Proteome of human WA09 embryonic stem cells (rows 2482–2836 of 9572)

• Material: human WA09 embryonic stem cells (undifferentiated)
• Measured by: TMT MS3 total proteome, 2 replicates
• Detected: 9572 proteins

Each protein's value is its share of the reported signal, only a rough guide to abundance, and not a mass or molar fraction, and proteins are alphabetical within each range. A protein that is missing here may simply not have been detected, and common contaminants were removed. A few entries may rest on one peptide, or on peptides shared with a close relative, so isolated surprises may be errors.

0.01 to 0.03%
• AASDHPPT L-aminoadipate-semialdehyde dehydrogenase-phosphopantetheinyl transferase
• ABRACL Costars family protein ABRACL
• ACBD3 Golgi resident protein GCP60
• ACP1 Low molecular weight phosphotyrosine protein phosphatase
• AGPAT1 1-acyl-sn-glycerol-3-phosphate acyltransferase alpha
• AHCYL1 S-adenosylhomocysteine hydrolase-like protein 1
• AIMP2 Aminoacyl tRNA synthase complex-interacting multifunctional protein 2
• ARFGAP2 ADP-ribosylation factor GTPase-activating protein 2
• ARHGAP12 Rho GTPase-activating protein 12
• ARHGEF40 Rho guanine nucleotide exchange factor 40
• ARPP19 cAMP-regulated phosphoprotein 19
• ATP11C Phospholipid-transporting ATPase IG
• ATP1A2 Sodium/potassium-transporting ATPase subunit alpha-2
• BABAM1 BRISC and BRCA1-A complex member 1
• BABAM2 BRISC and BRCA1-A complex member 2
• BAG5 BAG family molecular chaperone regulator 5
• BAZ2A Bromodomain adjacent to zinc finger domain protein 2A
• BDH2 Dehydrogenase/reductase SDR family member 6
• BEND3 BEN domain-containing protein 3
• BRD7 Bromodomain-containing protein 7
• BROX BRO1 domain-containing protein BROX
• CAMSAP1 Calmodulin-regulated spectrin-associated protein 1
• CARMIL1 F-actin-uncapping protein LRRC16A
• CASC3 Protein CASC3
• CC2D1A Coiled-coil and C2 domain-containing protein 1A
• CDCA2 Cell division cycle-associated protein 2
• CDK2 Cyclin-dependent kinase 2
• CDKAL1 Threonylcarbamoyladenosine tRNA methylthiotransferase
• CELF1 CUGBP Elav-like family member 1
• CETN2 Centrin-2
• CETN3 Centrin-3
• CHEK1 Serine/threonine-protein kinase Chk1
• CHMP7 Charged multivesicular body protein 7
• CLGN Calmegin
• CNOT9 CCR4-NOT transcription complex subunit 9
• COG5 Conserved oligomeric Golgi complex subunit 5
• COIL Coilin
• CPNE1 Copine-1
• CPSF4 Cleavage and polyadenylation specificity factor subunit 4
• CSNK2A2 Casein kinase II subunit alpha'
• CSTF1 Cleavage stimulation factor subunit 1
• CTH Cystathionine gamma-lyase
• CTSV Cathepsin L2
• DAAM1 Disheveled-associated activator of morphogenesis 1
• DDX39A ATP-dependent RNA helicase DDX39A
• DDX49 Probable ATP-dependent RNA helicase DDX49
• DENR Density-regulated protein
• DHCR7 7-dehydrocholesterol reductase
• DIABLO Diablo IAP-binding mitochondrial protein
• DMAP1 DNA methyltransferase 1-associated protein 1
• DPH6 Diphthine--ammonia ligase
• DVL2 Segment polarity protein dishevelled homolog DVL-2
• DYNLL2 Dynein light chain 2, cytoplasmic
• ECI1 Enoyl-CoA delta isomerase 1, mitochondrial
• EIF4ENIF1 Eukaryotic translation initiation factor 4E transporter
• ELP3 Elongator complex protein 3
• EMG1 Ribosomal RNA small subunit methyltransferase NEP1
• ENOPH1 Enolase-phosphatase E1
• ERBB2 Receptor tyrosine-protein kinase erbB-2
• ERCC2 General transcription and DNA repair factor IIH helicase subunit XPD
• EXOSC4 Exosome complex component RRP41
• FABP3 Fatty acid-binding protein, heart
• FAIM Fas apoptotic inhibitory molecule 1
• FBXO22 F-box only protein 22
• FKBP15 FK506-binding protein 15
• FMNL3 Formin-like protein 3
• FTL Ferritin light chain
• GAA Lysosomal alpha-glucosidase
• GABARAPL2 Gamma-aminobutyric acid receptor-associated protein-like 2
• GATM Glycine amidinotransferase, mitochondrial
• GGPS1 Geranylgeranyl pyrophosphate synthase
• GLB1 Beta-galactosidase
• GOLPH3 Golgi phosphoprotein 3
• GPT2 Alanine aminotransferase 2
• GSTM2 Glutathione S-transferase Mu 2
• GTF2F1 General transcription factor IIF subunit 1
• GTPBP1 GTP-binding protein 1
• GTPBP10 GTP-binding protein 10
• HEATR3 HEAT repeat-containing protein 3
• HEXIM1 Protein HEXIM1
• HMCES Abasic site processing protein HMCES
• HMG20B SWI/SNF-related matrix-associated actin-dependent regulator of chromatin subfamily E member 1-related
• HSD17B12 Very-long-chain 3-oxoacyl-CoA reductase
• IKBKG NF-kappa-B essential modulator
• IMP4 U3 small nucleolar ribonucleoprotein protein IMP4
• IMPA2 Inositol monophosphatase 2
• ISOC1 Isochorismatase domain-containing protein 1
• ITPR2 Inositol 1,4,5-trisphosphate-gated calcium channel ITPR2
• KPNA1 Importin subunit alpha-5
• KPNA6 Importin subunit alpha-7
• LGALSL Galectin-related protein
• LZIC Protein LZIC
• MAGED1 Melanoma-associated antigen D1
• MAT2B Methionine adenosyltransferase 2 subunit beta
• METTL16 RNA N(6)-adenosine-methyltransferase METTL16
• MICAL3 [F-actin]-monooxygenase MICAL3
• MMS19 MMS19 nucleotide excision repair protein homolog
• MRPL1 Large ribosomal subunit protein uL1m
• MRPL4 Large ribosomal subunit protein uL4m
• MRPL45 Large ribosomal subunit protein mL45
• MRPL49 Large ribosomal subunit protein mL49
• MRPS16 Small ribosomal subunit protein bS16m
• MRPS2 Small ribosomal subunit protein uS2m
• MRPS28 Small ribosomal subunit protein bS1m
• MSI1 RNA-binding protein Musashi homolog 1
• MTCH1 Mitochondrial carrier homolog 1
• MYH11 Myosin-11
• NBN Nibrin
• NCBP2 Nuclear cap-binding protein subunit 2
• NCOR2 Nuclear receptor corepressor 2
• NDUFB11 NADH dehydrogenase [ubiquinone] 1 beta subcomplex subunit 11, mitochondrial
• NDUFS3 NADH dehydrogenase [ubiquinone] iron-sulfur protein 3, mitochondrial
• NDUFS4 NADH dehydrogenase [ubiquinone] iron-sulfur protein 4, mitochondrial
• NDUFV1 NADH dehydrogenase [ubiquinone] flavoprotein 1, mitochondrial
• NGLY1 Peptide-N(4)-(N-acetyl-beta-glucosaminyl)asparagine amidase
• NIPSNAP1 Protein NipSnap homolog 1
• NR6A1 Nuclear receptor subfamily 6 group A member 1
• NUB1 NEDD8 ultimate buster 1
• NUP43 Nucleoporin Nup43
• NXN Nucleoredoxin
• OBI1 ORC ubiquitin ligase 1
• P3H1 Prolyl 3-hydroxylase 1
• PARVA Alpha-parvin
• PDCD10 Programmed cell death protein 10
• PDIA5 Protein disulfide-isomerase A5
• PEA15 Astrocytic phosphoprotein PEA-15
• PEX19 Peroxisomal biogenesis factor 19
• PHF8 Histone lysine demethylase PHF8
• PIK3R4 Phosphoinositide 3-kinase regulatory subunit 4
• PIP4K2C Phosphatidylinositol 5-phosphate 4-kinase type-2 gamma
• PLCH1 1-phosphatidylinositol 4,5-bisphosphate phosphodiesterase eta-1
• PMS2 Mismatch repair endonuclease PMS2
• POP1 Ribonucleases P/MRP protein subunit POP1
• PPFIBP1 Liprin-beta-1
• PPME1 Protein phosphatase methylesterase 1
• PPP1R9B Neurabin-2
• PREPL Prolyl endopeptidase-like
• PRKRIP1 PRKR-interacting protein 1
• PRORP Mitochondrial ribonuclease P catalytic subunit
• PRPSAP1 Phosphoribosyl pyrophosphate synthase-associated protein 1
• PRPSAP2 Phosphoribosyl pyrophosphate synthase-associated protein 2
• PSME3IP1 PSME3-interacting protein
• PSMG1 Proteasome assembly chaperone 1
• PYCR2 Pyrroline-5-carboxylate reductase 2
• RAB10 Ras-related protein Rab-10
• RAB5C Ras-related protein Rab-5C
• RABGAP1L Rab GTPase-activating protein 1-like
• RACGAP1 Rac GTPase-activating protein 1
• RB1 Retinoblastoma-associated protein
• RBM19 Probable RNA-binding protein 19
• RCL1 RNA 3'-terminal phosphate cyclase-like protein
• RELCH RAB11-binding protein RELCH
• RMDN1 Regulator of microtubule dynamics protein 1
• RNASEH2A Ribonuclease H2 subunit A
• RNF114 E3 ubiquitin-protein ligase RNF114
• RNGTT mRNA-capping enzyme
• ROR1 Inactive tyrosine-protein kinase transmembrane receptor ROR1
• RPRD1B Regulation of nuclear pre-mRNA domain-containing protein 1B
• RPS15 Small ribosomal subunit protein uS19
• RRAS2 Ras-related protein R-Ras2
• RRM2B Ribonucleoside-diphosphate reductase subunit M2 B
• RSBN1 Lysine-specific demethylase 9
• RSU1 Ras suppressor protein 1
• SAMM50 Sorting and assembly machinery component 50 homolog
• SAP30BP SAP30-binding protein
• SCML2 Sex comb on midleg-like protein 2
• SEC13 Protein SEC13 homolog
• SEC23A Protein transport protein Sec23A
• SEC62 Translocation protein SEC62
• SENP3 Sentrin-specific protease 3
• SEPTIN3 Neuronal-specific septin-3
• SERPINB9 Serpin B9
• SFSWAP Splicing factor, suppressor of white-apricot homolog
• SLC27A4 Long-chain fatty acid transport protein 4
• SMC5 Structural maintenance of chromosomes protein 5
• SMPDL3B Acid sphingomyelinase-like phosphodiesterase 3b
• SNRNP27 U4/U6.U5 small nuclear ribonucleoprotein 27 kDa protein
• SNRPC U1 small nuclear ribonucleoprotein C
• SNTB2 Beta-2-syntrophin
• SORT1 Sortilin
• SRPRB Signal recognition particle receptor subunit beta
• TGOLN2 Trans-Golgi network integral membrane protein 2
• TIMM8B Mitochondrial import inner membrane translocase subunit Tim8 B
• TIPRL TIP41-like protein
• TMEM214 Transmembrane protein 214
• TOR1AIP2 Torsin-1A-interacting protein 2
• TRAFD1 TRAF-type zinc finger domain-containing protein 1
• TRIP13 Pachytene checkpoint protein 2 homolog
• TRIP4 Activating signal cointegrator 1
• TRMT6 tRNA (adenine(58)-N(1))-methyltransferase non-catalytic subunit TRM6
• TTC28 Tetratricopeptide repeat protein 28
• TYMS Thymidylate synthase
• UBE2D3 Ubiquitin-conjugating enzyme E2 D3
• UBE2H Ubiquitin-conjugating enzyme E2 H
• UBE2L3 Ubiquitin-conjugating enzyme E2 L3
• UFC1 Ubiquitin-fold modifier-conjugating enzyme 1
• UQCRB Cytochrome b-c1 complex subunit 7
• URB1 Nucleolar pre-ribosomal-associated protein 1
• UTP18 U3 small nucleolar RNA-associated protein 18 homolog
• UTP25 U3 small nucleolar RNA-associated protein 25 homolog
• VASP Vasodilator-stimulated phosphoprotein
• VPS18 Vacuolar protein sorting-associated protein 18 homolog
• WDR44 WD repeat-containing protein 44
• WFS1 Wolframin
• WNK3 Serine/threonine-protein kinase WNK3
• YAP1 Transcriptional coactivator YAP1
• YEATS4 YEATS domain-containing protein 4
• ZNF281 Zinc finger protein 281
• ZNF451 E3 SUMO-protein ligase ZNF451
• ZNF48 Zinc finger protein 48
• ZNF618 Zinc finger protein 618
• ZNF830 Zinc finger protein 830

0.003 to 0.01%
• AARS2 Alanine--tRNA ligase, mitochondrial
• ACOT13 Acyl-coenzyme A thioesterase 13
• AGFG1 Arf-GAP domain and FG repeat-containing protein 1
• AGO4 Protein argonaute-4
• AHDC1 Transcription factor Gibbin
• AK3 GTP:AMP phosphotransferase AK3, mitochondrial
• AKAP17A A-kinase anchor protein 17A
• AKT2 RAC-beta serine/threonine-protein kinase
• ANKS1A Ankyrin repeat and SAM domain-containing protein 1A
• ARHGAP21 Rho GTPase-activating protein 21
• ARHGEF7 Rho guanine nucleotide exchange factor 7
• ARIH1 E3 ubiquitin-protein ligase ARIH1
• ARL6IP1 ADP-ribosylation factor-like protein 6-interacting protein 1
• ARMCX1 Armadillo repeat-containing X-linked protein 1
• ATP2B4 Plasma membrane calcium-transporting ATPase 4
• ATP6V1F V-type proton ATPase subunit F
• BCAT2 Branched-chain-amino-acid aminotransferase, mitochondrial
• BLM RecQ-like DNA helicase BLM
• C11orf98 Uncharacterized protein C11orf98
• C3 Complement C3
• CBR1 Carbonyl reductase [NADPH] 1
• CCDC121 Coiled-coil domain-containing protein 121
• CEP131 Centrosomal protein of 131 kDa
• CHMP2A Charged multivesicular body protein 2a
• CLASRP CLK4-associating serine/arginine rich protein
• CMBL Carboxymethylenebutenolidase homolog
• COMT Catechol O-methyltransferase
• COPS5 COP9 signalosome complex subunit 5
• CUX1 Homeobox protein cut-like 1
• DHX8 ATP-dependent RNA helicase DHX8
• DNAJC11 DnaJ homolog subfamily C member 11
• DNAJC5 DnaJ homolog subfamily C member 5
• DPH5 Diphthine methyl ester synthase
• DUSP3 Dual specificity protein phosphatase 3
• DYRK1A Dual specificity tyrosine-phosphorylation-regulated kinase 1A
• ECHDC1 Ethylmalonyl-CoA decarboxylase
• EEFSEC Selenocysteine-specific elongation factor
• EIF2B4 Translation initiation factor eIF2B subunit delta
• EIF2B5 Translation initiation factor eIF2B subunit epsilon
• EML1 Echinoderm microtubule-associated protein-like 1
• EPHA4 Ephrin type-A receptor 4
• ERLIN2 Erlin-2
• EXOC3 Exocyst complex component 3
• EXOSC5 Exosome complex component RRP46
• EXT2 Exostosin-2
• FAT1 Protocadherin Fat 1
• GATAD2B Transcriptional repressor p66-beta
• GLE1 mRNA export factor GLE1
• GNB1 Guanine nucleotide-binding protein G(I)/G(S)/G(T) subunit beta-1
• GNPNAT1 Glucosamine 6-phosphate N-acetyltransferase
• GUSB Beta-glucuronidase
• GYS1 Glycogen [starch] synthase, muscle
• HLA-A HLA class I histocompatibility antigen, A alpha chain
• IFITM3 Interferon-induced transmembrane protein 3
• IFT25 Intraflagellar transport protein 25 homolog
• ING1 Inhibitor of growth protein 1
• INPP5B Type II inositol 1,4,5-trisphosphate 5-phosphatase
• INTS9 Integrator complex subunit 9
• IPO8 Importin-8
• IRGQ Immunity-related GTPase family Q protein
• JAM2 Junctional adhesion molecule B
• KDM3A Lysine-specific demethylase 3A
• KRI1 Protein KRI1 homolog
• LENG8 Leukocyte receptor cluster member 8
• LEO1 RNA polymerase-associated protein LEO1
• LGMN Legumain
• LYPLA2 Acyl-protein thioesterase 2
• MAPK1 Mitogen-activated protein kinase 1
• METTL14 N(6)-adenosine-methyltransferase non-catalytic subunit METTL14
• MIOS GATOR2 complex protein MIOS
• MLLT11 Protein AF1q
• MMUT Methylmalonyl-CoA mutase, mitochondrial
• MORF4L1 Mortality factor 4-like protein 1
• MORF4L2 Mortality factor 4-like protein 2
• MPP2 MAGUK p55 subfamily member 2
• MPRIP Myosin phosphatase Rho-interacting protein
• MRPL24 Large ribosomal subunit protein uL24m
• MRPL48 Large ribosomal subunit protein mL48
• MRPS11 Small ribosomal subunit protein uS11m
• MRPS26 Small ribosomal subunit protein mS26
• MTAP S-methyl-5'-thioadenosine phosphorylase
• NGDN Neuroguidin
• NOS1AP Carboxyl-terminal PDZ ligand of neuronal nitric oxide synthase protein
• NOSIP Nitric oxide synthase-interacting protein
• NSD2 Histone-lysine N-methyltransferase NSD2
• NUDT12 NAD-capped RNA hydrolase NUDT12
• OSBPL11 Oxysterol-binding protein-related protein 11
• OTUD4 OTU domain-containing protein 4
• P3H4 Endoplasmic reticulum protein SC65
• PAM Peptidyl-glycine alpha-amidating monooxygenase
• PARD3 Partitioning defective 3 homolog
• PAXBP1 PAX3- and PAX7-binding protein 1
• PCMT1 Protein-L-isoaspartate(D-aspartate) O-methyltransferase
• PFDN5 Prefoldin subunit 5
• PHYH Phytanoyl-CoA dioxygenase, peroxisomal
• PIGS GPI-anchor transamidase component PIGS
• PKLR Pyruvate kinase PKLR
• PLIN2 Perilipin-2
• PNPLA6 Patatin-like phospholipase domain-containing protein 6
• POLA2 DNA polymerase alpha subunit B
• POLDIP2 Polymerase delta-interacting protein 2
• POLR1E DNA-directed RNA polymerase I subunit RPA49
• POLR2D DNA-directed RNA polymerase II subunit RPB4
• POLR2I DNA-directed RNA polymerase II subunit RPB9
• PRPF18 Pre-mRNA-splicing factor 18
• PRPF39 Pre-mRNA-processing factor 39
• PUM2 Pumilio homolog 2
• RAB5A Ras-related protein Rab-5A
• RALA Ras-related protein Ral-A
• RAP1GDS1 Rap1 GTPase-GDP dissociation stimulator 1
• RHEB GTP-binding protein Rheb
• RHOC Rho-related GTP-binding protein RhoC
• RPUSD2 Pseudouridylate synthase RPUSD2
• SCCPDH Saccharopine dehydrogenase-like oxidoreductase
• SLC38A1 Sodium-coupled neutral amino acid symporter 1
• SLC39A10 Zinc transporter ZIP10
• SLC4A1AP Kanadaptin
• SMPD4 Sphingomyelin phosphodiesterase 4
• SNAP29 Synaptosomal-associated protein 29
• SNX17 Sorting nexin-17
• SPOUT1 28S rRNA (uridine-N(3))-methyltransferase
• SRI Sorcin
• SRM Spermidine synthase
• SS18 Protein SSXT
• STRN Striatin
• STUB1 E3 ubiquitin-protein ligase CHIP
• SYF2 Pre-mRNA-splicing factor SYF2
• SYNE1 Nesprin-1
• TAF6 Transcription initiation factor TFIID subunit 6
• TM9SF2 Transmembrane 9 superfamily member 2
• TMEM209 Transmembrane protein 209
• TPMT Thiopurine S-methyltransferase
• TTC27 Tetratricopeptide repeat protein 27
• UBXN1 UBX domain-containing protein 1
• UHRF2 E3 ubiquitin-protein ligase UHRF2
• VANGL2 Vang-like protein 2
• VDAC3 Non-selective voltage-gated ion channel VDAC3
• WDR48 WD repeat-containing protein 48
• WDR75 WD repeat-containing protein 75
• WTAP Pre-mRNA-splicing regulator WTAP
• XXYLT1 Xyloside xylosyltransferase 1
• ZNF346 Zinc finger protein 346
• ZNF609 Zinc finger protein 609